== accD, Multifunctional fusion protein in Roseburia intestinalis ==

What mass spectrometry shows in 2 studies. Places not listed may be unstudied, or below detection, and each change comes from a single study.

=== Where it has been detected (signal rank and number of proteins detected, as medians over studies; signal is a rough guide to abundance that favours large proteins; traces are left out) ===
  cultured cells	no. 220 of 1600 (2 studies, 100 to 340)

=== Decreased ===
  Roseburia intestinalis cultures grown anaerobically in mGAM medium; duloxetine vs DMSO control: 1.4× (n=3)
  Roseburia intestinalis cultures grown anaerobically in mGAM medium; duloxetine plus isosteviol vs DMSO control: 1.9× (n=3)